# Pseudomonas aeruginosa PA14_39660 Methyltransferase domain-containing protein

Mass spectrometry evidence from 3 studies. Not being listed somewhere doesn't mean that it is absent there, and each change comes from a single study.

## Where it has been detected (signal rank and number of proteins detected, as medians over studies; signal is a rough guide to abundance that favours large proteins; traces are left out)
cultured cells: #1900 of 2800 (3 studies, 1600 to 2600)

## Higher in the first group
Pseudomonas aeruginosa PA14 cells grown in metal-replete chemically defined medium | 10 µM calprotectin vs untreated | 2.8x (n=5)

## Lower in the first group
Pseudomonas aeruginosa UCBPP-PA14 cells in MOPS minimal medium | nutrient-replete growth vs 48 h nitrogen starvation | 4.2x (n=4)